Title: A0A480EHC1 (Cytochrome b-c1 complex subunit Rieske, mitochondrial) in Sus scrofa

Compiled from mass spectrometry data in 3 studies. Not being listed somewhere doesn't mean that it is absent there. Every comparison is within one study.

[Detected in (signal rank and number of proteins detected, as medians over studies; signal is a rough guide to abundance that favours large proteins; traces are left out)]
• oocytes	#150 of 1700 (1 study)
• sperm	#350 of 1300 (1 study)
• pituitary gland	#3200 of 6400 (1 study)